# TTR, Transthyretin, Cavia porcellus [H0VMD5]

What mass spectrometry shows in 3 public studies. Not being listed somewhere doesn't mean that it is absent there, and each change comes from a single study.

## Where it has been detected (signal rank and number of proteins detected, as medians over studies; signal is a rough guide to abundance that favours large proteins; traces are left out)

* cochlea [#120 of 1300 (1 study)]
* choroid [#740 of 6700 (1 study)]
* sclera [#1400 of 6100 (1 study)]
* retina [#2500 of 6600 (1 study)]

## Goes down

* aortic constriction plus isoproterenol heart failure vs sham control, in left ventricle free wall of guinea pig hearts: 2.3-fold (n=4)